gly-9 (Probable N-acetylgalactosaminyltransferase 9) in Caenorhabditis elegans [Q9U2C4]

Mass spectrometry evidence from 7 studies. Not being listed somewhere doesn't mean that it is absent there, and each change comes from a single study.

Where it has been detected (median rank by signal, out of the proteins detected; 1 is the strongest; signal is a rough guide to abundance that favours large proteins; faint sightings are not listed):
  young adult [rank 3100 of 5200 (2 studies, 2900 to 3200)]
  whole animal [rank 3400 of 5500 (2 studies, 3300 to 3500)]
  whole body [rank 3300 of 5200 (2 studies, 3100 to 3600)]
  L4 larva [rank 3900 of 6000 (1 study)]

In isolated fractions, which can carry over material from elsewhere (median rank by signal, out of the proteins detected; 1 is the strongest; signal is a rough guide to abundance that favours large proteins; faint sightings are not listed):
  L4 larva, mitochondria [rank 1400 of 5900 (1 study)]

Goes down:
  whole adult Caenorhabditis elegans worms fed E. coli HT115; adult day 12 vs adult day 2, both control RNAi: 2.4-fold (n=5)